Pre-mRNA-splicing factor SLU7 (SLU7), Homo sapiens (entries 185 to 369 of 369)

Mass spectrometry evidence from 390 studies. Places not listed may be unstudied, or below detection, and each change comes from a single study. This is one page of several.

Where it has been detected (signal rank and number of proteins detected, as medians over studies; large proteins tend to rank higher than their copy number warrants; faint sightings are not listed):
Ramos cells; rank 4000 of 6700 (2 studies, 3900 to 4000)
luminal progenitor cells; rank 3700 of 5800 (1 study)
HPAC cells; rank 3800 of 6100 (1 study)
HepG2 cells; rank 4200 of 7500 (10 studies, middle half 3800 to 4500)
SW1463 cells; rank 4500 of 8600 (1 study)
transplanted colon organoids; rank 4000 of 6700 (1 study)
mesenchymal stem cells; rank 4100 of 6900 (2 studies, 3500 to 4700)
THP-1 macrophages (Homo sapiens with Vaccinia virus); rank 4200 of 7200 (1 study)
SU.86.86 cells; rank 4400 of 7900 (1 study)
mobilized peripheral blood CD34+ cells; rank 4500 of 8300 (1 study)
HT-29 cells; rank 4500 of 8300 (4 studies, 1300 to 6100)
MDA-MB-468 cells; rank 5200 of 11000 (1 study)
gastric cancer cell lines; rank 4300 of 7500 (1 study)
KG-1 cells; rank 3900 of 6000 (1 study)
KCNR cells; rank 4700 of 8700 (1 study)
Calu-3 cells; rank 4300 of 7400 (2 studies, 3600 to 5100)
OPM-2 cells; rank 4500 of 8100 (1 study)
SK-N-BE(2) cells; rank 3800 of 5600 (1 study)
KG-1a cells; rank 3900 of 6000 (1 study)
HEL92.1.7 cells; rank 3900 of 5800 (1 study)
OECM-1 cells; rank 4200 of 6700 (1 study)
ME-1 cells; rank 3900 of 5800 (1 study)
AC16 cells; rank 4100 of 6500 (2 studies)
Mono-Mac-6 cells; rank 3900 of 6000 (1 study)
A375R cells; rank 3800 of 5600 (1 study)
Huh7 cells; rank 4500 of 7600 (7 studies, 3300 to 5100)
SK-N-BE(2) cells (Homo sapiens with Human alphaherpesvirus 3); rank 3800 of 5600 (1 study)
NB1 cells; rank 4700 of 8300 (2 studies, 4400 to 5000)
WM239A cells; rank 4400 of 7200 (1 study)
SKOV3-IP1 cells; rank 4100 of 6300 (1 study)
iPSC-derived microglia; rank 4200 of 6500 (1 study)
A549-hACE2 cells; rank 4300 of 6700 (1 study)
BE(2)-C cells; rank 4500 of 7400 (1 study)
MEG-01 cells; rank 4500 of 7300 (2 studies, 4400 to 4700)
CD34+ hematopoietic stem/progenitor cells; rank 4400 of 7000 (1 study)
peripheral blood mononuclear cells; rank 4100 of 5900 (1 study)
H460 cells; rank 4300 of 6500 (1 study)
fibroblasts (Homo sapiens with Human betaherpesvirus 5); rank 4400 of 6900 (1 study)
cerebral organoids; rank 4400 of 6800 (4 studies, 1600 to 5300)
hTERT RPE-1 cells; rank 4500 of 7100 (1 study)
tumor; rank 4300 of 6200 (1 study)
colorectal cancer organoids; rank 4300 of 6200 (1 study)
A549-hACE2 cells (Homo sapiens with Severe acute respiratory syndrome coronavirus 2); rank 4400 of 6700 (1 study)
induced pluripotent stem cells; rank 4800 of 7800 (9 studies, middle half 4000 to 5100)
1BR3-hTERT cells; rank 4700 of 7400 (1 study)
articular chondrocytes; rank 4700 of 7200 (1 study)
CD8+ CAR-T cells; rank 4400 of 6400 (1 study)
OV231 cells; rank 4700 of 7200 (1 study)
ovarian tumor; rank 4700 of 7300 (1 study)
iPSC-derived cardiac cells; rank 4600 of 6800 (1 study)
U-87 MG cells; rank 4800 of 7400 (1 study)
COR-L24 cells; rank 5100 of 8500 (1 study)
pancreas; rank 4400 of 6400 (1 study)
H1299 cells; rank 4800 of 7500 (2 studies, 4700 to 4900)
Huh7 cells (Homo sapiens with MERS coronavirus); rank 4600 of 6900 (1 study)
TEX cells; rank 4600 of 6800 (1 study)
SNU-423 cells; rank 4600 of 6600 (1 study)
iPSC-derived astrocytes (Homo sapiens with JC polyomavirus); rank 4900 of 7600 (1 study)
colorectal tumor; rank 5100 of 8000 (2 studies, 4100 to 6100)
iPSC-derived neuronal cells; rank 5000 of 7600 (1 study)
placenta barrier model; rank 4900 of 7200 (1 study)
iPSC-derived macrophages; rank 5700 of 9100 (1 study)
mammary xenograft tumor (Homo sapiens with Mus musculus); rank 5500 of 8100 (1 study)
LS1034 cells; rank 5400 of 7900 (1 study)

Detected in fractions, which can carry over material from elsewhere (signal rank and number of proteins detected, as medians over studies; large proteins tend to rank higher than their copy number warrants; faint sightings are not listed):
Huh7 cells, nucleus; rank 580 of 4200 (1 study)
H1299 cells, nuclear inclusions; rank 740 of 3300 (1 study)
HEK293F cells, nucleus; rank 950 of 5100 (1 study)
fibroblasts, nucleus (Homo sapiens with Murine respirovirus); rank 1500 of 6600 (1 study)
fibroblasts, nucleus; rank 1500 of 6600 (1 study)

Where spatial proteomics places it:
nucleus; U2OS cells, NCI-H1568 cells, NCI-H1975 cells, NCI-H2009 cells, NCI-H727 cells, Flp-In 293 cells, iNeurons, CFBE41o- cells
nucleus, including speckles; HCC827 cells, MCF7 cells, NCI-H322 cells

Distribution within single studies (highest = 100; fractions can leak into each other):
RS4;11 cells 100, PLB-985 cells 87, MV4-11 cells 79, ML-2 cells 78, down to SET-2 cells 38
KYSE-270 cells 100, TT cells 75, SU.86.86 cells 54, COR-L24 cells 44
SK-MEL-2 cells 100, SK-MEL-147 cells 80, BLM cells 74, LPS141 cells 70, down to A431 cells 40
Panc 10.05 cells 100, SW1990 cells 59, PANC-1 cells 53, MIA PaCa-2 cells 48, down to HPAC cells 36
PH5CM-LTb1 cells 100, PH5CH-LTm cells 93, PH5CH cells 57, SNU-387 cells 56, down to PLC/PRF/5 cells 24
fractions of neural stem cells: nucleus 100, whole 25, cytosol 18

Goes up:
NS1 G184R vs NS1 G184 virus (dsRNA-binding mutant, F103/M106 background), in human A549 cells: quantified only in dsRBD mutant FM G184R (n=6)
SARS-CoV-2 infection vs mock, in primary human brain astrocytes cultured from healthy cortical tissue: 1.4x (n=3)
HIV-1 and SARS-CoV-2 co-infection vs mock, in primary human brain astrocytes cultured from healthy cortical tissue: 1.3x (n=3)
heat shock vs control, in crude chromatin fraction of human HEK293 cells: 1.9x (n=3)
heat shock followed by recovery vs control, in crude chromatin fraction of human HEK293 cells: 1.7x (n=3)
MG132 vs DMSO in complete medium, in human HEK293T cells: 1.7x (n=4)
HCMV infection (72 h) vs mock, in wild-type cells, in human HFF-1 foreskin fibroblasts: 1.7x (n=4)
MG132 (from 2 h after infection) vs no MG132, in vaccinia virus infection at 12 h, in human HFFF-TERT fibroblasts: 1.6x (n=3)
elesclomol with CuCl2 vs vehicle (DMSO), in human HT-1080 fibrosarcoma cells: 1.9x (n=3)
iPSC 201B7 vs parental dermal fibroblasts, in human induced pluripotent stem cells 201B7 vs human dermal fibroblasts HDF1388 in culture: 2.1x (n=3)
day 3 of neuronal differentiation vs undifferentiated iPSCs, in human KOLF2.1J iPSCs differentiated into neurons in culture: 1.7x (n=5)
day 7 of neuronal differentiation vs undifferentiated iPSCs, in human KOLF2.1J iPSCs differentiated into neurons in culture: 1.8x (n=5)
day 10 of neuronal differentiation vs undifferentiated iPSCs, in human KOLF2.1J iPSCs differentiated into neurons in culture: 3.2x (n=5)
day 14 of neuronal differentiation vs undifferentiated iPSCs, in human KOLF2.1J iPSCs differentiated into neurons in culture: 4.7x (n=5)
day 21 of neuronal differentiation vs undifferentiated iPSCs, in human KOLF2.1J iPSCs differentiated into neurons in culture: 2.4x (n=5)
day 7 of differentiation vs day 0 iPSCs, in human Ff-I01 iPSCs differentiated into hepatocyte-like cells in 2D culture: 2x (n=3)
day 9 of differentiation vs day 0 iPSCs, in human Ff-I01 iPSCs differentiated into hepatocyte-like cells in 2D culture: 1.6x (n=3)
day 17 of differentiation vs day 0 iPSCs, in human Ff-I01 iPSCs differentiated into hepatocyte-like cells in 2D culture: 1.6x (n=2)
CPYPP (10 µM, 24 h) vs untreated, in human MDA-MB-435 cells: 1.9x (n=2)
BCL2 inhibitor (72 h) vs DMSO, in human high-grade serous ovarian cancer cells: 1.8x (n=3)
MEK inhibitor (72 h) vs DMSO, in human high-grade serous ovarian cancer cells: 1.5x (n=3)
Pladienolide B (1.5 nM, 48 h) vs untreated, in human SW620 colorectal adenocarcinoma cells: 1.4x (n=3)

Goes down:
22Rv1 prostate cancer cells vs benign RWPE-1 cells, both in MEM, in human 22Rv1 prostate cancer cells vs human RWPE-1 benign prostate epithelial cells: 1.6x (n=3)
EBV infection (14 days) vs uninfected, in primary B cells isolated from human peripheral blood and cultured: 1.4x (n=3)
EBV infection (28 days) vs uninfected, in primary B cells isolated from human peripheral blood and cultured: 1.5x (n=3)
cortical organoids (IDMA medium) vs undifferentiated iPSCs, in 10-week cortical organoids differentiated from human induced pluripotent stem cells vs human induced pluripotent stem cells (UCLiOO017-A-1 line): 2.3x (n=3)
menadione vs untreated, in human DU145 prostate cancer cells: 1.8x (n=4)
cycloheximide (100 µg/ml, 24 h) vs DMSO, in human HEK293 cells: 1.3x (n=3)
chronic heat stress 39 °C for 4 days vs 37 °C, wild type, in human HEK293T cells: 1.6x (n=3)
chronic heat stress 39 °C for 4 days vs 37 °C, Hsp90β knockout, in human HEK293T cells: 1.6x (n=3)
14 days on 3D PDMS scaffolds vs day 0, in CD34-positive hematopoietic stem cells from mobilized peripheral blood of healthy donors, expanded in vitro: 2x (n=4)
replicative senescent vs proliferative, both ATP-supplemented, in NP-40-insoluble fraction of human IMR90 lung fibroblasts: 1.5x (n=4)
day 2 vs day 0 of neuronal differentiation, in H9 human embryonic stem cells differentiating into induced neurons by NGN2 induction: 1.4x (n=2)
day 8 vs day 0 of neuronal differentiation, in H9 human embryonic stem cells differentiating into induced neurons by NGN2 induction: 1.5x (n=2)
day 10 vs day 0 of neuronal differentiation, in H9 human embryonic stem cells differentiating into induced neurons by NGN2 induction: 1.5x (n=2)
day 60 vs day 5 of maturation, cTnC D65A mutant, in human iPSC-derived cardiomyocytes: 4.7x (n=3)
day 17 of differentiation vs day 0, in human induced pluripotent stem cells differentiated into keratinocytes in culture: 1.7x (n=5)
heat shock (0 h recovery) vs mock shock, in NP-40-soluble proteins of human K562 cells: 1.6x (n=3)
heat shock (1 h recovery) vs mock shock, in NP-40-soluble proteins of human K562 cells: 1.5x (n=3)
heat shock (2 h recovery) vs mock shock, in NP-40-soluble proteins of human K562 cells: 1.5x (n=3)
hepatocellular carcinoma tumor vs adjacent non-tumor tissue, in liver tissue from patients with hepatocellular carcinoma: 2.9x (n=124)
LNCaP prostate cancer cells vs benign RWPE-1 cells, both in MEM, in human LNCaP prostate cancer cells vs human RWPE-1 benign prostate epithelial cells: 1.6x (n=3)
palbociclib (7 days) vs DMSO, in serum-containing medium, in human MDA-MB-231 breast cancer cells: 2.1x (n=2)
palbociclib (7 days) vs DMSO, serum-free medium for the last 24 h, in human MDA-MB-231 breast cancer cells: 1.9x (n=3)
5 uM brequinar (24 h) vs DMSO, in human PaTu-8902 pancreatic cancer cells: 1.3x (n=3)
5 uM brequinar (24 h) vs DMSO, in human PaTu-8988T pancreatic cancer cells: 1.4x (n=3)
PC3 prostate cancer cells vs benign RWPE-1 cells, both in MEM, in human PC3 prostate cancer cells vs human RWPE-1 benign prostate epithelial cells: 1.6x (n=3)
day 8 vs day 0 of neuronal induction, 2D culture, in human ReNcell neural stem cells differentiated into neurons: 1.5x (n=2)
day 18 vs day 0 of neuronal induction, 2D culture, in human ReNcell neural stem cells differentiated into neurons: 1.5x (n=2)
hypoxia vs normoxia, both at pH 6.4, in human SW1222 colorectal cancer cells: 1.7x (n=3)
Semliki Forest virus infection vs mock, in human THP-1 cells: 1.6x (n=4)
H2O2 (60 min) vs untreated, in chromatin fraction of human U2OS cells: 1.7x (n=4)
aging vs control, in human WI-38 fibroblast cells: 2.2x

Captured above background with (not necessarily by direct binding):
BRD9-TurboID vs mCherry-TurboID control, in streptavidin pull-downs of biotinylated proteins from human A549 cells expressing BRD9-TurboID vs streptavidin pull-downs of biotinylated proteins from human A549 cells expressing mCherry-TurboID: 5.2x (n=3)
BirA*-TLK2 pull-down vs BirA* alone, in streptavidin pull-downs of biotinylated proteins from human AD-293 cells transiently expressing BirA* fusions, grown with biotin: 3.7x (n=9)
TCL1A antibody pull-down vs IgG isotype control, in immunoprecipitates from human chronic lymphocytic leukemia cells vs immunoprecipitates from human B-cell lysates: quantified only in CLL TCL1A IP (n=3)
DHX15 pull-down vs control IgG, in immunoprecipitates from cultured human cells carrying a control Renilla sgRNA: quantified only in DHX15 IP (n=3)
BirA-ADAR1 p110 vs BirA-GFP, untreated, in BioID proximity-labeling pull-downs from human Flp-In T-REx 293 cells: quantified only in p110 untreated (n=3)
BirA-ADAR1 p110 vs BirA-GFP, both interferon alpha 2a treated, in BioID proximity-labeling pull-downs from human Flp-In T-REx 293 cells: quantified only in p110 IFN (n=3)
BirA-ADAR1 p110 vs BirA-GFP, both poly(I:C) treated, in BioID proximity-labeling pull-downs from human Flp-In T-REx 293 cells: quantified only in p110 poly(I:C) (n=3)
BirA-ADAR1 p110 EAA mutant vs BirA-GFP, untreated, in BioID proximity-labeling pull-downs from human Flp-In T-REx 293 cells: quantified only in p110 EAA untreated (n=3); this study has 2 more such comparisons
GSE1-V5 pull-down vs untagged control pull-down, both etoposide-treated, in anti-V5 pull-downs from human HAP1 cells: 3.7x (n=3)
full-length RNPS1-TurboID vs NLS-TurboID control, in streptavidin pull-downs of biotinylated proteins from human HEK293 Flp-In T-REx cells expressing FLAG-TurboID constructs: quantified only in RNPS1 full-length (n=4)
RNPS1 C-terminal deletion-TurboID vs NLS-TurboID control, in streptavidin pull-downs of biotinylated proteins from human HEK293 Flp-In T-REx cells expressing FLAG-TurboID constructs: quantified only in RNPS1 DelC (n=4)
RNPS1 RRM-TurboID vs NLS-TurboID control, in streptavidin pull-downs of biotinylated proteins from human HEK293 Flp-In T-REx cells expressing FLAG-TurboID constructs: quantified only in RNPS1 RRM (n=4)
full-length RNPS1-UltraID vs NLS-UltraID control, in streptavidin pull-downs of biotinylated proteins from human HEK293 Flp-In T-REx cells expressing Myc-UltraID constructs: quantified only in RNPS1 full-length (n=4)
EPOP L40A pull-down vs GFP alone, in anti-FLAG pull-downs from human HEK293 cells stably expressing FLAG-HA-EPOP vs anti-FLAG pull-downs from human HEK293 cells stably expressing FLAG-HA-GFP: 2.2x (n=4)
EHMT2-BirA*Flag pull-down vs BirA*Flag alone, in streptavidin pull-downs from human HEK293 cells: 5.9x (n=3)
BirA*Flag-tLT330 pull-down vs BirA*Flag alone, in streptavidin pull-downs from human HEK293 cells: 4.4x (n=3)
tLT330-BirA*Flag pull-down vs BirA*Flag alone, in streptavidin pull-downs from human HEK293 cells: 8.5x (n=3)
N-terminal BirA-PAX3-FOXO1 proximity labelling vs BirA alone, in streptavidin pull-downs of biotinylated proteins from human HEK293T cells: 5.7x (n=4)
C-terminal BirA-PAX3-FOXO1 proximity labelling vs BirA alone, in streptavidin pull-downs of biotinylated proteins from human HEK293T cells: 5x (n=4)
organic solvent extraction followed by Ti4+-IMAC capture vs total cell lysate, in human 293T cells: 14x (n=3)
organic solvent extraction of cross-linked nucleic acid-protein complexes vs total cell lysate, in human 293T cells: 3.7x (n=3)
ERα-Flag BAR without doxycycline vs with doxycycline (ERα-Flag silenced), in anti-Flag BAR pull-downs from human MCF7-Tet-Off cells with inducible ERα-Flag: 5.7x (n=3)
ERα BAR vs no-primary-antibody control, in BAR pull-downs from human MCF7 cells: quantified only in ERα BAR (n=3)
SRSF7-GFP pull-down vs GFP alone, both with DMSO-free untreated cells, in anti-GFP pull-downs from human MDA-MB-231 cells expressing SRSF7-GFP vs anti-GFP pull-downs from human MDA-MB-231 cells expressing GFP: quantified only in SRSF7-GFP DMSO (n=4)
CXXC1 pull-down vs IgG control, in anti-IgG, anti-CXXC1 and anti-SETD1 immunoprecipitations from human multiple myeloma cells: 5.2x (n=4)
C/EBPα p42-BirA vs BirA alone, in neutravidin pull-downs of biotinylated proteins from human NB4 cells expressing BirA ligase: 4.2x (n=8)
NS5 BioID vs negative control, in BioID proximity-labelled proteins from human T-REx HEK293 cells: 4.8x (n=4)
TurboID-PML wild type vs TurboID alone, both with arsenic trioxide, in streptavidin pull-downs from human U2OS cell lines stably expressing TurboID constructs: quantified only in PML WT ATO (n=3)
HA-RPB3 pull-down vs untagged control pull-down, in anti-HA pull-downs of the chromatin fraction from human U2OS SPT6-AID cells: 2.4x (n=3)
myc-BirA*-TLE1 proximity labelling vs myc-BirA* alone, in streptavidin pull-downs from human U2OS cells expressing myc-BirA* constructs: 3.5x (n=2)
myc-BirA*-TLE3 proximity labelling vs myc-BirA* alone, in streptavidin pull-downs from human U2OS cells expressing myc-BirA* constructs: 3.4x (n=2)

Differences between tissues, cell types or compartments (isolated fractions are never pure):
nucleus vs cytosol, resting cells, in Homo sapiens CD4+ T cells: 5x higher (n=3)
nucleus vs cytoplasm in mock-infected cells, in Homo sapiens cultured cells: quantified only in mock nucleus (n=4)
foreskin fibroblasts vs HS980 embryonic stem cells, in Homo sapiens: 1.3x lower (n=3)
nuclear vs cytoplasmic fraction, mock-infected, in Homo sapiens foreskin fibroblasts: 11x higher (n=3)
nuclear fraction vs cytoplasmic fraction, in Homo sapiens HEK293F cells: 13x higher (n=4)
HT-29 cells vs iPSCs, in Homo sapiens: 1.4x higher (n=3)
nucleus vs whole cell input, in human neural stem cells: 3.9x higher (n=4)
nucleus vs cytosol, in human neural stem cells: 4.5x higher (n=4)

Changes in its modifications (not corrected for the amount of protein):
S215 phosphorylation (O95391): cisplatin for 24 h vs untreated, V5-CT45 cells, in human OVCAR5 ovarian cancer cells: 2x lower (n=4)
S215 phosphorylation (O95391): USP7 inhibitor (2 h) vs untreated, in human retinal pigment epithelial cells: 1.5x lower (n=3)
S215 phosphorylation (O95391): USP7 inhibitor (4 h) vs untreated, in human retinal pigment epithelial cells: 1.5x lower (n=2)
S215 phosphorylation (O95391): DYRK1B-SFB overexpression (doxycycline, 36 h) vs DYRK1B control line, in human RPE1 epithelial cells: 1.5x lower (n=2)
S215 phosphorylation (O95391): differentiated adipocytes (solvent) vs preadipocytes, in differentiated human SGBS adipocytes at day 12 vs human SGBS preadipocytes: quantified only in preadipocytes (n=4)
S215 phosphorylation (O95391): SCF (8 min) vs untreated, in human skin-derived mast cells cultured from skin: 1.5x lower (n=3)
S215 phosphorylation (O95391): SCF (30 min) vs untreated, in human skin-derived mast cells cultured from skin: 1.8x lower (n=3)
S215 phosphorylation (O95391): SCF (8 min) vs untreated, in human skin-derived mast cells cultured from foreskin tissue: 1.5x lower (n=3)
S215 phosphorylation (O95391): SCF (30 min) vs untreated, in human skin-derived mast cells cultured from foreskin tissue: 1.8x lower (n=3)
S235 phosphorylation (O95391): cisplatin for 24 h vs untreated, V5 control cells, in human OVCAR5 ovarian cancer cells: quantified only in V5 cisplatin 24h (n=4)
S513 and/or S515 phosphorylation (O95391): brigatinib (2.5 µM, 24 h) vs untreated, in human OVCAR-8 ovarian cancer cells: 2.2x higher (n=3)
S515 phosphorylation (O95391): vvDD-IL2 vaccinia virus infection vs mock, in human PANC-1 pancreatic carcinoma cells: 1.9x lower (n=4)
Y297 tyrosine phosphorylation (O95391): CSK inhibitor (15 min) vs DMSO, in human DOHH2 B-cell lymphoma cells: 1.7x lower (n=3)
Y297 tyrosine phosphorylation (O95391): CSK inhibitor (120 min) vs DMSO, in human DOHH2 B-cell lymphoma cells: 2.1x lower (n=3)
Y297 phosphotyrosine (O95391): pirtobrutinib vs DMSO in wild-type BTK cells, in human TMD8 lymphoma cells expressing BTK: 1.6x lower (n=2)
Y297 phosphotyrosine (O95391): pirtobrutinib vs DMSO in BTK L528W cells, in human TMD8 lymphoma cells expressing BTK: 1.5x lower (n=3)